**Succinate dehydrogenase [ubiquinone] iron-sulfur subunit, mitochondrial (SdhB), Drosophila melanogaster**

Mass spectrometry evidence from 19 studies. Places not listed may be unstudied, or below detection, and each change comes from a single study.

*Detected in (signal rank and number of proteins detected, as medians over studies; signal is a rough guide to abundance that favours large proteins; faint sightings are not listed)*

- flight muscle [rank 100 of 2200 (1 study)]
- head [rank 230 of 4600 (4 studies, 100 to 450)]
- prepupa [rank 450 of 6900 (1 study)]
- whole body [rank 310 of 3100 (3 studies, 130 to 320)]
- female reproductive tract [rank 260 of 1700 (1 study)]
- midgut [rank 290 of 1400 (3 studies, 150 to 460)]
- testis [rank 590 of 5700 (1 study)]
- larva [rank 670 of 5100 (2 studies, 510 to 840)]
- male accessory gland [rank 490 of 1500 (1 study)]
- S2R+ cells [rank 1100 of 4200 (1 study)]
- embryo [rank 830 of 1600 (1 study)]

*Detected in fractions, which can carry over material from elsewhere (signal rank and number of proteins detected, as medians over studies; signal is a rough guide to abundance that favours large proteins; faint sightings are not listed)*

- brain, mitochondria [rank 130 of 2000 (1 study)]
- S2 cells, lipid droplets [rank 790 of 4100 (1 study)]
- L2-4 cells, membranes [rank 800 of 3900 (1 study)]
- L2-4 cells, final pellet [rank 830 of 3300 (1 study)]
- L2-4 cells, soluble nuclear extract [rank 990 of 3800 (1 study)]

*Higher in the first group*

- POLγ exonuclease-deficient mtDNA mutator vs tamas wild-type control, in fat body of third instar Drosophila melanogaster larvae: 2.1-fold (n=4)